# Mouse neocortex proteome at embryonic day 15.5 versus day 14 [1-256 of 1026]

Whole neocortex from CD-1 mouse embryos at embryonic day 15.5 was compared with tissue at day 14. This interval spans the main transition in cortical neurogenesis from deep-layer to upper-layer neuron production. Each sample pooled neocortices from several litters.

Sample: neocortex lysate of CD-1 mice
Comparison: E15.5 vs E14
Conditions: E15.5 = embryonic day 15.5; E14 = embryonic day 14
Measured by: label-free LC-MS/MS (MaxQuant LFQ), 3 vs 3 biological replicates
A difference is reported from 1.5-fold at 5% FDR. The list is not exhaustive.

Of 4835 proteins tested, 600 were higher and 426 lower in “E15.5” than in “E14”.

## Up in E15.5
Neurofilament light polypeptide (Nefl)	32-fold
Contactin-1 (Cntn1)	25-fold
Neurofilament medium polypeptide (Nefm)	18-fold
Neural cell adhesion molecule L1-like protein (Chl1)	18-fold
Tripartite motif-containing protein 67 (Trim67)	17-fold
Synaptotagmin-1 (Syt1)	15-fold
Serine/threonine-protein kinase LMTK3 (Lmtk3)	13-fold
Neurotrimin (Ntm)	13-fold
Glutamate receptor (Gria2)	12-fold
Cytosolic 10-formyltetrahydrofolate dehydrogenase (Aldh1l1)	12-fold
Cytoplasmic dynein 1 intermediate chain 1 (Dync1i1)	12-fold
Immunoglobulin superfamily member 3 (Igsf3)	9.9-fold
Teneurin-2 (Tenm2)	9-fold
Tenascin (Tnc)	8.8-fold
Janus kinase and microtubule interacting protein 1 (Jakmip1)	8.7-fold
DNA-binding protein SATB2 (Satb2)	8.3-fold
OX-2 membrane glycoprotein (Cd200)	8-fold
Sodium/potassium-transporting ATPase subunit beta-1 (Atp1b1)	7.6-fold
Inositol 1,4,5-trisphosphate-gated calcium channel ITPR1 (Itpr1)	7.6-fold
CaM kinase-like vesicle-associated protein (Camkv)	7.2-fold
Shootin-1 (Shtn1)	7-fold
Nitric oxide synthase 1 (Nos1)	6.6-fold
Neural cell adhesion molecule L1 (L1cam)	6.4-fold
Plasma membrane calcium-transporting ATPase 2 (Atp2b2)	6-fold
Tripartite motif-containing protein 46 (Trim46)	6-fold
Band 4.1-like protein 1 (Epb41l1)	5.8-fold
Microtubule-associated protein 6 (Map6)	5.6-fold
Secretogranin-3 (Scg3)	5.5-fold
Guanylate cyclase soluble subunit alpha-1 (Gucy1a1)	5.3-fold
Solute carrier family 53 member 1 (Xpr1)	5.1-fold
Latrophilin-3 (Adgrl3)	5-fold
Protein NDRG1 (Ndrg1)	4.9-fold
Protein kinase C epsilon type (Prkce)	4.9-fold
Actin-binding LIM protein 1 (Ablim1)	4.9-fold
Death-associated protein kinase 1 (Dapk1)	4.9-fold
Synaptosomal-associated protein 25 (Snap25)	4.8-fold
Microtubule-associated protein (Mapt)	4.8-fold
Syntaxin-1B (Stx1b)	4.7-fold
Phospholipid-transporting ATPase (Atp9a)	4.5-fold
Actin-like protein 6B (Actl6b)	4.5-fold
Ankyrin 3, epithelial (Ank3)	4.5-fold
Vezatin (Vezt)	4.4-fold
Cadherin EGF LAG seven-pass G-type receptor 3 (Celsr3)	4.3-fold
Lymphocyte antigen 6H (Ly6h)	4.2-fold
DNA-binding protein SATB1 (Satb1)	4-fold
Gamma-aminobutyric acid type B receptor subunit 1 (Gabbr1)	4-fold
Guanine nucleotide-binding protein G(i) subunit alpha-1 (Gnai1)	3.9-fold
Fatty acid-binding protein, heart (Fabp3)	3.9-fold
Neurochondrin (Ncdn)	3.9-fold
Mitochondrial 10-formyltetrahydrofolate dehydrogenase (Aldh1l2)	3.9-fold
Phospholipid phosphatase-related protein type 3 (Plppr3)	3.9-fold
CB1 cannabinoid receptor-interacting protein 1 (Cnrip1)	3.8-fold
Adenylate kinase isoenzyme 1 (Ak1)	3.8-fold
Serine/threonine-protein kinase PAK 5 (Pak5)	3.6-fold
Phospholysine phosphohistidine inorganic pyrophosphate phosphatase (Lhpp)	3.6-fold
BTB/POZ domain-containing protein KCTD12 (Kctd12)	3.5-fold
Synapsin-1 (Syn1)	3.5-fold
Neural cell adhesion molecule 1 (Ncam1)	3.5-fold
F-box only protein 41 (Fbxo41)	3.5-fold
Acyl-coenzyme A thioesterase MBLAC2 (Mblac2)	3.4-fold
PRA1 family protein 3 (Arl6ip5)	3.4-fold
Guanylate cyclase soluble subunit beta-1 (Gucy1b1)	3.4-fold
Actin filament-associated protein 1 (Afap1)	3.4-fold
Heat shock 70 kDa protein 12A (Hspa12a)	3.4-fold
Disks large homolog 2 (Dlg2)	3.4-fold
Neuronal growth regulator 1 (Negr1)	3.3-fold
Immunoglobulin superfamily member 21 (Igsf21)	3.3-fold
Neuromodulin (Gap43)	3.3-fold
Voltage-dependent calcium channel subunit alpha-2/delta-3 (Cacna2d3)	3.3-fold
ADP-ribosylation factor-like protein 8A (Arl8a)	3.3-fold
Neuronal membrane glycoprotein M6-a (Gpm6a)	3.2-fold
Breakpoint cluster region protein (Bcr)	3.2-fold
Sphingomyelin phosphodiesterase 3 (Smpd3)	3.2-fold
Atlastin-1 (Atl1)	3.2-fold
Prolyl endopeptidase (Prep)	3.2-fold
Neurexin-1 (Nrxn1)	3.2-fold
G protein-regulated inducer of neurite outgrowth 1 (Gprin1)	3.1-fold
Neuroplastin (Nptn)	3.1-fold
Beta-soluble NSF attachment protein (Napb)	3.1-fold
Palmitoyltransferase ZDHHC17 (Zdhhc17)	3.1-fold
Serine/threonine-protein kinase WNK2 (Wnk2)	3.1-fold
Alpha-internexin (Ina)	3.1-fold
Guanine nucleotide-binding protein G(o) subunit alpha (Gnao1)	3.1-fold
4-aminobutyrate aminotransferase, mitochondrial (Abat)	3.1-fold
TBC1 domain family member 24 (Tbc1d24)	3.1-fold
Protein kinase C beta type (Prkcb)	3.1-fold
NT-3 growth factor receptor (Ntrk3)	3-fold
E3 ubiquitin-protein ligase HECW1 (Hecw1)	3-fold
Serine/threonine-protein kinase BRSK1 (Brsk1)	3-fold
Protein phosphatase Slingshot homolog 2 (Ssh2)	2.9-fold
Ecotropic viral integration site 5 like (Evi5l)	2.9-fold
Plexin-A1 (Plxna1)	2.9-fold
Protein FAM171A2 (Fam171a2)	2.9-fold
Clathrin coat assembly protein AP180 (Snap91)	2.9-fold
Transcription factor HIVEP2 (Hivep2)	2.9-fold
CYFIP-related Rac1 interactor A (Cyria)	2.9-fold
Dedicator of cyto-kinesis 3 (Dock3)	2.9-fold
Plexin-A4 (Plxna4)	2.9-fold
Phosphatidylinositol 4,5-bisphosphate 3-kinase catalytic subunit beta isoform (Pik3cb)	2.9-fold
Dip2c protein (Dip2c)	2.9-fold
RAB11-binding protein RELCH (Relch)	2.9-fold
[F-actin]-monooxygenase MICAL3 (Mical3)	2.9-fold
Novel acetylcholine receptor chaperone (Tmem35a)	2.9-fold
Cadherin-13 (Cdh13)	2.9-fold
Voltage-dependent L-type calcium channel subunit beta-1 (Cacnb1)	2.9-fold
Calmodulin-regulated spectrin-associated protein 3 (Camsap3)	2.8-fold
Protein furry homolog (Fry)	2.8-fold
Disheveled-associated activator of morphogenesis 1 (Daam1)	2.8-fold
Ras-related protein Rab-3C (Rab3c)	2.8-fold
Dihydropyrimidinase-related protein 5 (Dpysl5)	2.8-fold
SLIT-ROBO Rho GTPase-activating protein 1 (Srgap1)	2.8-fold
Insulin receptor (Insr)	2.8-fold
Plexin-A3 (Plxna3)	2.8-fold
Mitochondrial glutamate carrier 1 (Slc25a22)	2.8-fold
Pannexin-1 (Panx1)	2.8-fold
Creatine kinase U-type, mitochondrial (Ckmt1)	2.8-fold
BOS complex subunit NOMO1 (Nomo1)	2.8-fold
Uncharacterized protein KIAA0513 (Kiaa0513)	2.8-fold
Auxilin (Dnajc6)	2.8-fold
Catenin delta-2 (Ctnnd2)	2.7-fold
Volume-regulated anion channel subunit LRRC8A (Lrrc8a)	2.7-fold
AP-3 complex subunit beta-2 (Ap3b2)	2.7-fold

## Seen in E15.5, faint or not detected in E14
OCIA domain-containing protein 1 (Ociad1)	3/3 replicates
Protein TANC2 (Tanc2)	3/3 replicates
Syntaxin-1A (Stx1a)	3/3 replicates
Glutamate receptor ionotropic, kainate 3 (Grik3)	3/3 replicates
Leucine-rich repeat-containing protein 49 (Lrrc49)	3/3 replicates
Calcium/calmodulin-dependent protein kinase kinase 2 (Camkk2)	3/3 replicates
Protein kinase C and casein kinase substrate in neurons protein 1 (Pacsin1)	3/3 replicates
Receptor expression-enhancing protein (Reep5)	3/3 replicates
CUB and Sushi multiple domains 2 (Csmd2)	3/3 replicates
cAMP and cAMP-inhibited cGMP 3',5'-cyclic phosphodiesterase 10A (Pde10a)	3/3 replicates
Nuclease EXOG, mitochondrial (Exog)	3/3 replicates
BDNF/NT-3 growth factors receptor (Ntrk2)	3/3 replicates
Ubiquitin-associated and SH3 domain-containing protein B (Ubash3b)	3/3 replicates

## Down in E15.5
Basement membrane-specific heparan sulfate proteoglycan core protein (Hspg2)	14-fold
La-related protein 4 (Larp4)	9.8-fold
Ribosomal L1 domain-containing protein 1 (Rsl1d1)	9.6-fold
Fibronectin (Fn1)	8.9-fold
Dachshund homolog 1 (Dach1)	8-fold
Collagen alpha-1(XVIII) chain (Col18a1)	7.3-fold
Nidogen-2 (Nid2)	6.9-fold
tRNA-dihydrouridine(20) synthase [NAD(P)+]-like (Dus2)	5.7-fold
Kinesin-like protein KIF15 (Kif15)	5.3-fold
Thymidine kinase, cytosolic (Tk1)	4.8-fold
WD repeat and HMG-box DNA-binding protein 1 (Wdhd1)	4.4-fold
Filamin-C (Flnc)	4.4-fold
Cell growth-regulating nucleolar protein (Lyar)	4.2-fold
Chromosome-associated kinesin KIF4 (Kif4)	4.2-fold
Cellular retinoic acid-binding protein 2 (Crabp2)	4.1-fold
Growth factor receptor-bound protein 10 (Grb10)	4.1-fold
Galectin-1 (Lgals1)	3.9-fold
Transcription factor SOX-3 (Sox3)	3.7-fold
Ribonucleoside-diphosphate reductase subunit M2 (Rrm2)	3.6-fold
Mitotic spindle assembly checkpoint protein MAD2A (Mad2l1)	3.6-fold
Partitioning defective 3 homolog (Pard3)	3.4-fold
Serpin H1 (Serpinh1)	3.4-fold
Doublesex- and mab-3-related transcription factor A2 (Dmrta2)	3.4-fold
Importin subunit alpha-1 (Kpna2)	3.3-fold
Ribonucleoside-diphosphate reductase large subunit (Rrm1)	3.3-fold
Cullin-7 (Cul7)	3.3-fold
Protein PBDC1 (Pbdc1)	3.2-fold
2,4-dienoyl-CoA reductase [(3E)-enoyl-CoA-producing], mitochondrial (Decr1)	3.2-fold
Non-SMC condensin I complex, subunit G (Ncapg)	3.2-fold
Kinetochore protein Spc24 (Spc24)	3.2-fold
Replication protein A 70 kDa DNA-binding subunit (Rpa1)	3.2-fold
Glycine dehydrogenase (decarboxylating), mitochondrial (Gldc)	3.2-fold
DNA polymerase epsilon catalytic subunit A (Pole)	3.1-fold
DNA ligase (Lig1)	3.1-fold
Lymphocyte-specific helicase (Hells)	3.1-fold
Large ribosomal subunit protein eL19 (Rpl19)	3.1-fold
Zinc finger CCHC domain-containing protein 3 (Zcchc3)	3-fold
Ubiquitin-conjugating enzyme E2 C (Ube2c)	3-fold
COMM domain-containing protein 8 (Commd8)	3-fold
Small kinetochore-associated protein (Knstrn)	3-fold
Condensin complex subunit 2 (Ncaph)	3-fold
Ribosomal protein eL22-like 1 (Rpl22l1)	2.9-fold
Adenylosuccinate lyase (Adsl)	2.9-fold
Metallothionein-1 (Mt1)	2.9-fold
Perilipin-3 (Plin3)	2.9-fold
Kinesin-like protein KIF11 (Kif11)	2.9-fold
DNA topoisomerase 2-alpha (Top2a)	2.8-fold
Talin-1 (Tln1)	2.8-fold
DNA excision repair protein ERCC-6-like (Ercc6l)	2.8-fold
Intraflagellar transport protein 22 homolog (Ift22)	2.7-fold
Deoxycytidine kinase (Dck)	2.7-fold
Four and a half LIM domains protein 1 (Fhl1)	2.7-fold
Proliferating cell nuclear antigen (Pcna)	2.7-fold
Glypican-6 (Gpc6)	2.7-fold
Cyclin-dependent kinase 1 (Cdk1)	2.7-fold
Thymidylate synthase (Tyms)	2.7-fold
Peptidyl-prolyl cis-trans isomerase C (Ppic)	2.6-fold
Plectin (Plec)	2.6-fold
Cullin-associated NEDD8-dissociated protein 2 (Cand2)	2.6-fold
Sickle tail protein (Skt)	2.6-fold
Cyclin-dependent kinase 2 (Cdk2)	2.6-fold
Protein timeless homolog (Timeless)	2.6-fold
Large ribosomal subunit protein eL14 (Rpl14)	2.5-fold
Structural maintenance of chromosomes protein 4 (Smc4)	2.5-fold
Midkine (Mdk)	2.5-fold
Deoxyuridine 5'-triphosphate nucleotidohydrolase (Dut)	2.5-fold
Replication factor C subunit 1 (Rfc1)	2.5-fold
Protein regulator of cytokinesis 1 (Prc1)	2.5-fold
Large subunit GTPase 1 homolog (Lsg1)	2.4-fold
Replication factor C subunit 4 (Rfc4)	2.4-fold
Kinesin-like protein KIF2C (Kif2c)	2.4-fold
Mitotic checkpoint serine/threonine-protein kinase BUB1 beta (Bub1b)	2.4-fold
Secreted frizzled-related protein 1 (Sfrp1)	2.4-fold
Nucleoredoxin (Nxn)	2.4-fold
Integrator complex subunit 7 (Ints7)	2.4-fold
Laminin subunit gamma-1 (Lamc1)	2.4-fold
Chromatin assembly factor 1 subunit B (Chaf1b)	2.4-fold
DNA replication licensing factor MCM2 (Mcm2)	2.4-fold
Huntingtin-interacting protein 1 (Hip1)	2.4-fold
Kinetochore protein Spc25 (Spc25)	2.4-fold
DNA mismatch repair protein Msh6 (Msh6)	2.4-fold
Hexokinase-2 (Hk2)	2.4-fold
Allograft inflammatory factor 1-like (Aif1l)	2.4-fold
Transcription factor SOX-2 (Sox2)	2.4-fold
Importin-11 (Ipo11)	2.3-fold
Sal-like protein 1 (Sall1)	2.3-fold
Large ribosomal subunit protein mL37 (Mrpl37)	2.3-fold
Histone acetyltransferase type B catalytic subunit (Hat1)	2.3-fold
Nidogen-1 (Nid1)	2.3-fold
Phosphoserine aminotransferase (Psat1)	2.3-fold
PAS domain-containing serine/threonine-protein kinase (Pask)	2.3-fold
Polymerase delta-interacting protein 2 (Poldip2)	2.3-fold
Palladin (Palld)	2.3-fold
Replication protein A 32 kDa subunit (Rpa2)	2.3-fold
pre-rRNA 2'-O-ribose RNA methyltransferase FTSJ3 (Ftsj3)	2.3-fold
Large ribosomal subunit protein eL6 (Rpl6)	2.3-fold
Kinesin-like protein KIF23 (Kif23)	2.3-fold
D-aminoacyl-tRNA deacylase 2 (Dtd2)	2.3-fold
Replication factor C subunit 2 (Rfc2)	2.3-fold
Obscurin-like protein 1 (Obsl1)	2.2-fold
Phosphatidylinositol 3,4,5-trisphosphate 5-phosphatase 2 (Inppl1)	2.2-fold
Ribosome biogenesis protein NSA2 homolog (Nsa2)	2.2-fold
Large ribosomal subunit protein uL30 (Rpl7)	2.2-fold
Large ribosomal subunit protein eL8 (Rpl7a)	2.2-fold
Structural maintenance of chromosomes protein 2 (Smc2)	2.2-fold
Transcription factor SOX-9 (Sox9)	2.2-fold
Vigilin (Hdlbp)	2.2-fold
E3 ubiquitin-protein ligase UHRF1 (Uhrf1)	2.2-fold
GTP-binding protein 4 (Gtpbp4)	2.2-fold
Signal transducer and activator of transcription 3 (Stat3)	2.2-fold
Serine hydroxymethyltransferase, cytosolic (Shmt1)	2.2-fold
Beta-actin-like protein 2 (Actbl2)	2.2-fold
Chromatin assembly factor 1 subunit A (Chaf1a)	2.2-fold
DNA replication licensing factor MCM6 (Mcm6)	2.2-fold
Histone deacetylase 1 (Hdac1)	2.2-fold
Gem (Nuclear organelle) associated protein 4 (Gemin4)	2.2-fold
Transforming acidic coiled-coil-containing protein 3 (Tacc3)	2.2-fold
Replication factor C subunit 3 (Rfc3)	2.2-fold
DNA polymerase delta catalytic subunit (Pold1)	2.2-fold
Filamin-A (Flna)	2.2-fold
DNA (cytosine-5)-methyltransferase 3A (Dnmt3a)	2.2-fold

Proteins that rise include neurofilament chains, the neural adhesion molecules contactin-1, Chl1 and L1cam, synaptotagmin-1 and Satb2, a transcription factor that specifies upper-layer neurons. Proteins that fall include cell-cycle and DNA-synthesis proteins (Rrm1, Rrm2, Mad2l1, Kif4), nestin and basement-membrane components such as perlecan, fibronectin and nidogen-2.